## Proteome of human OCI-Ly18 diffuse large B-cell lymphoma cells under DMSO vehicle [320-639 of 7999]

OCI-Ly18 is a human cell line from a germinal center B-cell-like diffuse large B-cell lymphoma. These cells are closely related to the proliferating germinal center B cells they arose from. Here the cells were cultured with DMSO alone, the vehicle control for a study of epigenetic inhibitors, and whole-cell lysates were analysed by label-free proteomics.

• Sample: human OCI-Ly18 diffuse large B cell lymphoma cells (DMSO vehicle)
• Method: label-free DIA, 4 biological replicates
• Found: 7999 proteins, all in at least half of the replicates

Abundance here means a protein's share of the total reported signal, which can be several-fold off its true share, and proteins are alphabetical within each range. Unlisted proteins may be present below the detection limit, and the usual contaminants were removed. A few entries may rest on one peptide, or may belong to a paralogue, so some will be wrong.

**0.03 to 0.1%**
• AARS1 Alanine--tRNA ligase, cytoplasmic
• ABCE1 ATP-binding cassette sub-family E member 1
• ABHD14B Putative protein-lysine deacylase ABHD14B
• ACAD9 Complex I assembly factor ACAD9, mitochondrial
• ACADM Medium-chain specific acyl-CoA dehydrogenase, mitochondrial
• APEX1 DNA repair nuclease/redox regulator APEX1
• ARPC5 Actin-related protein 2/3 complex subunit 5
• ASMTL Probable bifunctional dTTP/UTP pyrophosphatase/methyltransferase protein
• ATP1A1/ATP1A3/ATP1A2 Sodium/potassium-transporting ATPase subunit alpha-1
• ATP5F1C ATP synthase F(1) complex subunit gamma, mitochondrial
• ATP5F1D ATP synthase F(1) complex subunit delta, mitochondrial
• ATP5F1E/ATP5F1EP2 ATP synthase F(1) complex subunit epsilon, mitochondrial
• ATP5MC2/ATP5MC3/ATP5MC1 ATP synthase F(0) complex subunit C2, mitochondrial
• C9orf78 Splicing factor C9orf78
• CAND1 Cullin-associated NEDD8-dissociated protein 1
• CBX5 Chromobox protein homolog 5
• CD74 HLA class II histocompatibility antigen gamma chain
• CHCHD3 MICOS complex subunit MIC19
• CLTA Clathrin light chain A
• CNDP2 Cytosolic non-specific dipeptidase
• COX6C Cytochrome c oxidase subunit 6C
• CSNK2A1/CSNK2A3 Casein kinase II subunit alpha
• DARS1 Aspartate--tRNA ligase, cytoplasmic
• DBN1 Drebrin
• DDX17 Probable ATP-dependent RNA helicase DDX17
• DDX21 Nucleolar RNA helicase 2
• DDX39A ATP-dependent RNA helicase DDX39A
• DDX3X/DDX3Y ATP-dependent RNA helicase DDX3X
• DEK Protein DEK
• DIDO1 Death-inducer obliterator 1
• DLST Dihydrolipoyllysine-residue succinyltransferase component of 2-oxoglutarate dehydrogenase complex, mitochondrial
• DNAJA1 DnaJ homolog subfamily A member 1
• DOCK8 Dedicator of cytokinesis protein 8
• EBP 3-beta-hydroxysteroid-Delta(8),Delta(7)-isomerase
• EHD1/EHD3/EHD2 EH domain-containing protein 1
• EIF2S3/EIF2S3B Eukaryotic translation initiation factor 2 subunit 3
• EIF3B Eukaryotic translation initiation factor 3 subunit B
• EIF3E Eukaryotic translation initiation factor 3 subunit E
• EIF3F Eukaryotic translation initiation factor 3 subunit F
• EIF3H Eukaryotic translation initiation factor 3 subunit H
• EIF3I Eukaryotic translation initiation factor 3 subunit I
• EIF3L Eukaryotic translation initiation factor 3 subunit L
• EIF4B Eukaryotic translation initiation factor 4B
• EIF4G1 Eukaryotic translation initiation factor 4 gamma 1
• EIF4H Eukaryotic translation initiation factor 4H
• ELAVL1 ELAV-like protein 1
• EPRS1 Bifunctional glutamate/proline--tRNA ligase
• ETFB Electron transfer flavoprotein subunit beta
• FABP5 Fatty acid-binding protein 5
• FAU Ubiquitin-like FUBI-ribosomal protein eS30 fusion protein
• FDPS Farnesyl pyrophosphate synthase
• FH Fumarate hydratase, mitochondrial
• FKBP1A Peptidyl-prolyl cis-trans isomerase FKBP1A
• FKBP3 Peptidyl-prolyl cis-trans isomerase FKBP3
• FKBP4 Peptidyl-prolyl cis-trans isomerase FKBP4
• G3BP1 Ras GTPase-activating protein-binding protein 1
• GANAB Neutral alpha-glucosidase AB
• GART Trifunctional purine biosynthetic protein adenosine-3
• GMFB/GMFG Glia maturation factor beta
• GMPS GMP synthase [glutamine-hydrolyzing]
• GNB1/GNB2/GNB4 Guanine nucleotide-binding protein G(I)/G(S)/G(T) subunit beta-1
• GOLGA3 Golgin subfamily A member 3
• GSPT1/GSPT2 Eukaryotic peptide chain release factor GTP-binding subunit ERF3A
• HADH Hydroxyacyl-coenzyme A dehydrogenase, mitochondrial
• HDAC6 Protein deacetylase HDAC6
• HLA-A HLA class I histocompatibility antigen, A alpha chain
• HNRNPA0 Heterogeneous nuclear ribonucleoprotein A0
• HNRNPH3 Heterogeneous nuclear ribonucleoprotein H3
• HNRNPR Heterogeneous nuclear ribonucleoprotein R
• IDH2 Isocitrate dehydrogenase [NADP], mitochondrial
• ILF2 Interleukin enhancer-binding factor 2
• IMMT MICOS complex subunit MIC60
• KHSRP Far upstream element-binding protein 2
• KPNA2 Importin subunit alpha-1
• LMAN1 Protein ERGIC-53
• LRPPRC Leucine-rich PPR motif-containing protein, mitochondrial
• LSM14A Protein LSM14 homolog A
• LYN/BLK/YES1/… Tyrosine-protein kinase Lyn
• MACROH2A1/MACROH2A2 Core histone macro-H2A.1
• MAPRE1 Microtubule-associated protein RP/EB family member 1
• MAT2A S-adenosylmethionine synthase isoform type-2
• MCM2 DNA replication licensing factor MCM2
• MCM3 DNA replication licensing factor MCM3
• MCM4 DNA replication licensing factor MCM4
• MCM6 DNA replication licensing factor MCM6
• ME2/ME3 NAD-dependent malic enzyme, mitochondrial
• MIA2 Melanoma inhibitory activity protein 2
• MRPS22 Small ribosomal subunit protein mS22
• MSN Moesin
• MT-CO2 Cytochrome c oxidase subunit 2
• MTA2/MTA1/MTA3 Metastasis-associated protein MTA2
• MTHFD1L Monofunctional C1-tetrahydrofolate synthase, mitochondrial
• MYL12B/MYL12A Myosin regulatory light chain 12B
• NANS N-acetylneuraminate-9-phosphate synthase
• NAP1L1 Nucleosome assembly protein 1-like 1
• NDUFV2 NADH dehydrogenase [ubiquinone] flavoprotein 2, mitochondrial
• NOLC1 Nucleolar and coiled-body phosphoprotein 1
• NOP56 Nucleolar protein 56
• NSF Vesicle-fusing ATPase
• NSRP1 Nuclear speckle splicing regulatory protein 1
• NUDT21 Cleavage and polyadenylation specificity factor subunit 5
• NUMA1 Nuclear mitotic apparatus protein 1
• NUTF2 Nuclear transport factor 2
• PABPC1 Polyadenylate-binding protein 1
• PDIA6 Protein disulfide-isomerase A6
• PDLIM1 PDZ and LIM domain protein 1
• PFKP/PFKL/PFKM ATP-dependent 6-phosphofructokinase, platelet type
• PHB1 Prohibitin 1
• PHB2 Prohibitin-2
• POLD1 DNA polymerase delta catalytic subunit
• PPA2 Inorganic pyrophosphatase 2, mitochondrial
• PPP1CA Serine/threonine-protein phosphatase PP1-alpha catalytic subunit
• PPP2CA/PPP2CB Serine/threonine-protein phosphatase 2A catalytic subunit alpha isoform
• PPP2R1A/PPP2R1B Serine/threonine-protein phosphatase 2A 65 kDa regulatory subunit A alpha isoform
• PPP5C Serine/threonine-protein phosphatase 5
• PRDX3 Thioredoxin-dependent peroxide reductase, mitochondrial
• PRDX6 Peroxiredoxin-6
• PRKCSH Glucosidase 2 subunit beta
• PRKDC DNA-dependent protein kinase catalytic subunit
• PRMT1 Protein arginine N-methyltransferase 1
• PRPF19 Pre-mRNA-processing factor 19
• PRPF8 Pre-mRNA-processing-splicing factor 8
• PRPS1/PRPS1L1 Ribose-phosphate pyrophosphokinase 1
• PSAT1 Phosphoserine aminotransferase
• PSIP1 PC4 and SFRS1-interacting protein
• PSMA2 Proteasome subunit alpha type-2
• PSMA3 Proteasome subunit alpha type-3
• PSMA4 Proteasome subunit alpha type-4
• PSMA5 Proteasome subunit alpha type-5
• PSMA6 Proteasome subunit alpha type-6
• PSMA7/PSMA8 Proteasome subunit alpha type-7
• PSMB1 Proteasome subunit beta type-1
• PSMC1/PSMC5/PSMC4 26S proteasome regulatory subunit 4
• PSME1 Proteasome activator complex subunit 1
• PSME2 Proteasome activator complex subunit 2
• PSME3 Proteasome activator complex subunit 3
• RAB11B/RAB11A Ras-related protein Rab-11B
• RAB1B Ras-related protein Rab-1B
• RABGAP1 Rab GTPase-activating protein 1
• RBBP4 Histone-binding protein RBBP4
• RBM8A RNA-binding protein 8A
• RCC2 Protein RCC2
• RHOA/RHOC Transforming protein RhoA
• RNF20 E3 ubiquitin-protein ligase BRE1A
• RPA1 Replication protein A 70 kDa DNA-binding subunit
• RPL32 Large ribosomal subunit protein eL32
• RPL36A/RPL36AL Large ribosomal subunit protein eL42
• RPL37 Large ribosomal subunit protein eL37
• RPL37A Large ribosomal subunit protein eL43
• RPL9 Large ribosomal subunit protein uL6
• RPS15 Small ribosomal subunit protein uS19
• RPS21 Small ribosomal subunit protein eS21
• RPS24 Small ribosomal subunit protein eS24
• RPS28 Small ribosomal subunit protein eS28
• RPS29 Small ribosomal subunit protein uS14
• RSL1D1 Ribosomal L1 domain-containing protein 1
• RTN3 Reticulon-3
• RUVBL1 RuvB-like 1
• RUVBL2 RuvB-like 2
• SAE1 SUMO-activating enzyme subunit 1
• SAP18 Histone deacetylase complex subunit SAP18
• SARS1 Serine--tRNA ligase, cytoplasmic
• SEPTIN7 Septin-7
• SEPTIN9 Septin-9
• SFXN1 Sideroflexin-1
• SLC25A1 Tricarboxylate transport protein, mitochondrial
• SLC29A1 Equilibrative nucleoside transporter 1
• SMARCC2/SMARCC1 SWI/SNF complex subunit SMARCC2
• SMC4 Structural maintenance of chromosomes protein 4
• SND1 Staphylococcal nuclease domain-containing protein 1
• SNRPA U1 small nuclear ribonucleoprotein A
• SNRPB/SNRPN Small nuclear ribonucleoprotein-associated proteins B and B'
• SNRPB2 U2 small nuclear ribonucleoprotein B''
• SNRPE Small nuclear ribonucleoprotein E
• SPTAN1 Spectrin alpha chain, non-erythrocytic 1
• SRP14 Signal recognition particle 14 kDa protein
• SSBP1 Single-stranded DNA-binding protein, mitochondrial
• SSRP1 FACT complex subunit SSRP1
• ST13/ST13P4 Hsc70-interacting protein
• STRBP/ILF3 Spermatid perinuclear RNA-binding protein
• TALDO1 Transaldolase
• TARDBP TAR DNA-binding protein 43
• TCEA1 Transcription elongation factor A protein 1
• THRAP3 Thyroid hormone receptor-associated protein 3
• TNNC2/CALM1/CALM2/… Troponin C, skeletal muscle
• TOP1 DNA topoisomerase 1
• TOP2A DNA topoisomerase 2-alpha
• TSN Translin
• TXNL1 Thioredoxin-like protein 1
• TYMS Thymidylate synthase
• U2AF2 Splicing factor U2AF 65 kDa subunit
• UQCRC1/PMPCB Cytochrome b-c1 complex subunit 1, mitochondrial
• UQCRC2 Cytochrome b-c1 complex subunit 2, mitochondrial
• USP7 Ubiquitin carboxyl-terminal hydrolase 7
• VAPA Vesicle-associated membrane protein-associated protein A
• VDAC2 Non-selective voltage-gated ion channel VDAC2
• WASHC4 WASH complex subunit 4
• XPC DNA repair protein complementing XP-C cells
• YARS1 Tyrosine--tRNA ligase, cytoplasmic
• YWHAH 14-3-3 protein eta
• ZC3HAV1 Zinc finger CCCH-type antiviral protein 1

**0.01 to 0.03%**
• ACAT2 Acetyl-CoA acetyltransferase, cytosolic
• ACP1 Low molecular weight phosphotyrosine protein phosphatase
• ACTR2 Actin-related protein 2
• AHSA1 Activator of 90 kDa heat shock protein ATPase homolog 1
• AP2A1 AP-2 complex subunit alpha-1
• ARCN1 Coatomer subunit delta
• ATP5MG ATP synthase F(0) complex subunit g, mitochondrial
• ATP5PD ATP synthase peripheral stalk subunit d, mitochondrial
• BANF1 Barrier-to-autointegration factor
• BCLAF1 Bcl-2-associated transcription factor 1
• BLVRB Flavin reductase (NADPH)
• BUB3 Mitotic checkpoint protein BUB3
• BZW1 eIF5-mimic protein 2
• BZW2 eIF5-mimic protein 1
• CAD Multifunctional protein CAD
• CALU Calumenin
• CAPZA1/CAPZA2 F-actin-capping protein subunit alpha-1
• CAPZB F-actin-capping protein subunit beta
• CCAR2 Cell cycle and apoptosis regulator protein 2
• CD79B B-cell antigen receptor complex-associated protein beta chain
• CDC40 Pre-mRNA-processing factor 17
• CDC5L Cell division cycle 5-like protein
• CHD4/CHD3/CHD5 Chromodomain-helicase-DNA-binding protein 4
• CPSF6 Cleavage and polyadenylation specificity factor subunit 6
• CRYZ Quinone oxidoreductase
• CSDE1 Cold shock domain-containing protein E1
• CYRIB CYFIP-related Rac1 interactor B
• DCTPP1 dCTP pyrophosphatase 1
• DDT/DDTL D-dopachrome decarboxylase
• DNAJC8 DnaJ homolog subfamily C member 8
• DPYSL2 Dihydropyrimidinase-related protein 2
• DYNC1H1 Cytoplasmic dynein 1 heavy chain 1
• EIF2S2 Eukaryotic translation initiation factor 2 subunit 2
• EIF3D Eukaryotic translation initiation factor 3 subunit D
• EIF3G Eukaryotic translation initiation factor 3 subunit G
• EIF3K Eukaryotic translation initiation factor 3 subunit K
• EIF4A2 Eukaryotic initiation factor 4A-II
• ELOB Elongin-B
• ERP29 Endoplasmic reticulum resident protein 29
• ESD S-formylglutathione hydrolase
• ETFA Electron transfer flavoprotein subunit alpha, mitochondrial
• FKBP5 Peptidyl-prolyl cis-trans isomerase FKBP5
• G3BP2 Ras GTPase-activating protein-binding protein 2
• GARS1 Glycine--tRNA ligase
• GCN1 Stalled ribosome sensor GCN1
• GLO1 Lactoylglutathione lyase
• GLUD1/GLUD2 Glutamate dehydrogenase 1, mitochondrial
• GMFG Glia maturation factor gamma
• GSTO1 Glutathione S-transferase omega-1
• HDGF Hepatoma-derived growth factor
• HIBCH 3-hydroxyisobutyryl-CoA hydrolase, mitochondrial
• HLA-DPA1 HLA class II histocompatibility antigen, DP alpha 1 chain
• HNRNPUL2 Heterogeneous nuclear ribonucleoprotein U-like protein 2
• HSPH1 Heat shock protein 105 kDa
• HYOU1 Hypoxia up-regulated protein 1
• IARS1 Isoleucine--tRNA ligase, cytoplasmic
• IKZF3/IKZF2/IKZF1 Zinc finger protein Aiolos
• IPO4 Importin-4
• LBR Delta(14)-sterol reductase LBR
• LMNB2 Lamin-B2
• LRRC59 Leucine-rich repeat-containing protein 59
• LUC7L2/LUC7L Putative RNA-binding protein Luc7-like 2
• MSH2 DNA mismatch repair protein Msh2
• MTHFD2 Bifunctional methylenetetrahydrofolate dehydrogenase/cyclohydrolase, mitochondrial
• MVD Diphosphomevalonate decarboxylase
• MYL3 Myosin light chain 3
• MZB1 Marginal zone B- and B1-cell-specific protein
• NAA50 N-alpha-acetyltransferase 50
• NACA Nascent polypeptide-associated complex subunit alpha, muscle-specific form
• NDE1/NDEL1 Nuclear distribution protein nudE homolog 1
• NOP58 Nucleolar protein 58
• PDIA4 Protein disulfide-isomerase A4
• PES1 Pescadillo homolog
• PGM1 Phosphoglucomutase-1
• PNN Pinin
• PPA1 Inorganic pyrophosphatase
• PPIF Peptidyl-prolyl cis-trans isomerase F, mitochondrial
• PSMB4 Proteasome subunit beta type-4
• PSMB7 Proteasome subunit beta type-7
• PSMB9 Proteasome subunit beta type-9
• PSMD11 26S proteasome non-ATPase regulatory subunit 11
• PSMD3 26S proteasome non-ATPase regulatory subunit 3
• PSMD7 26S proteasome non-ATPase regulatory subunit 7
• PTGES3 Prostaglandin E synthase 3
• RAB14 Ras-related protein Rab-14
• RAB5C/RAB5B/RAB5A Ras-related protein Rab-5C
• RAB7A Ras-related protein Rab-7a
• RAD23B UV excision repair protein RAD23 homolog B
• RPA2 Replication protein A 32 kDa subunit
• RPN1 Dolichyl-diphosphooligosaccharide--protein glycosyltransferase subunit 1
• RPS27A Ubiquitin-ribosomal protein eS31 fusion protein
• SARNP SAP domain-containing ribonucleoprotein
• SEC62 Translocation protein SEC62
• SF1 Splicing factor 1
• SF3B2 Splicing factor 3B subunit 2
• SH3BGRL3 SH3 domain-binding glutamic acid-rich-like protein 3
• SLC16A1 Monocarboxylate transporter 1
• SLIRP SRA stem-loop-interacting RNA-binding protein, mitochondrial
• SMAP Small acidic protein
• SNRNP200 U5 small nuclear ribonucleoprotein 200 kDa helicase
• SNRNP40 U5 small nuclear ribonucleoprotein 40 kDa protein
• SNRNP70 U1 small nuclear ribonucleoprotein 70 kDa
• STRAP Serine-threonine kinase receptor-associated protein
• SUB1 Activated RNA polymerase II transcriptional coactivator p15
• SYK Tyrosine-protein kinase SYK
• TMA7 Translation machinery-associated protein 7
• TPD52 Tumor protein D52
• TPM3 Tropomyosin alpha-3 chain
• TPP2 Tripeptidyl-peptidase 2
• TUBB2B Tubulin beta-2B chain
• TXNRD1 Thioredoxin reductase 1, cytoplasmic
• U2AF1 Splicing factor U2AF 35 kDa subunit
• UBE2L3/UBE2L5 Ubiquitin-conjugating enzyme E2 L3
• UBL4A Ubiquitin-like protein 4A
• UQCRFS1/UQCRFS1P1 Cytochrome b-c1 complex subunit Rieske, mitochondrial
• WARS1 Tryptophan--tRNA ligase, cytoplasmic
• XAB2 Pre-mRNA-splicing factor SYF1
• XPO1 Exportin-1
• ZNF777 Zinc finger protein 777